**Protein changes in Morus alba cell cultures after 72 hours of methyl-beta-cyclodextrin and methyl jasmonate elicitation**

White mulberry cell suspension cultures were treated for 72 hours with 50 mM methyl-beta-cyclodextrin combined with 0.1 mM methyl jasmonate and compared with untreated cultures harvested at the same time. Methyl jasmonate triggers plant defence responses, including the phenylpropanoid pathway that produces stilbenes such as resveratrol. The cyclodextrin traps these hydrophobic products and is used to increase their yield in cell culture.

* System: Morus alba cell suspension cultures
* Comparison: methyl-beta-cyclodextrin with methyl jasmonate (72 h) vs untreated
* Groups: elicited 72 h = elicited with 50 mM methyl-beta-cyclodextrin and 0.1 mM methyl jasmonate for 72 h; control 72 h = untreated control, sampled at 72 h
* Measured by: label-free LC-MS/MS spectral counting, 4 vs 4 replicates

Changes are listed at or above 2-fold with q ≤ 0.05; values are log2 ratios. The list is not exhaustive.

Of 1653 proteins compared, 15 were higher and 6 lower in “elicited 72 h” than in “control 72 h”.

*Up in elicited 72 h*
Chalcone synthase 4 (CHS4): +4.7, 4/4 agree; Putative NAD(P)H-dependent oxidoreductase 1 (L484_012247): +4.3, 4/4 agree; Naringenin,2-oxoglutarate 3-dioxygenase (F3H): +4.0, 4/4 agree; 4-hydroxy-3-methylbut-2-en-1-yl diphosphate synthase (ferredoxin), chloroplastic (HDS): +3.2, 4/4 agree; Phospho-2-dehydro-3-deoxyheptonate aldolase (L484_012737): +3.0, 4/4 agree; Putative methyltransferase (L484_005230): +2.8, 4/4 agree; Polyphenol oxidase (L484_012127): +2.7, 4/4 agree; Stilbene synthase 10 (STS10): +1.6, 4/4 agree; mannitol dehydrogenase (L484_002334): +1.2, 4/4 agree.

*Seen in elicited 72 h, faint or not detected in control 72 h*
Phenylalanine ammonia-lyase (PAL): 4/4 replicates; ATP citrate synthase (L484_009247): 4/4 replicates; Phenylalanine ammonia-lyase (PAL1): 4/4 replicates; 1-deoxy-D-xylulose-5-phosphate synthase (DXS): 4/4 replicates; Trans-cinnamate 4-monooxygenase (C4H): 4/4 replicates; Stilbene synthase 1 (STS1): 4/4 replicates.

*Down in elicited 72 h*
Putative transcription factor PosF21 (L484_019401): -3.8, 4/4 agree; Deoxyuridine 5'-triphosphate nucleotidohydrolase (L484_021183): -3.0, 4/4 agree; RNA-binding protein Musashi-2-like protein (L484_009513): -2.9, 4/4 agree; Thiamine thiazole synthase, chloroplastic (THI1): -1.8, 4/4 agree.

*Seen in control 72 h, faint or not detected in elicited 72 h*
ATP synthase subunit beta, chloroplastic (atpB): 4/4 replicates; DUF7725 domain-containing protein (L484_002581): 4/4 replicates.

Many of the proteins that rise belong to the phenylpropanoid route: phenylalanine ammonia-lyase, cinnamate 4-hydroxylase, stilbene synthases and chalcone synthase 4. Flavanone 3-hydroxylase and the shikimate-pathway aldolase that feeds aromatic amino acid synthesis also increase. Two enzymes of the plastid MEP isoprenoid pathway, DXS and HDS, increase as well, in line with a broad activation of specialized metabolism.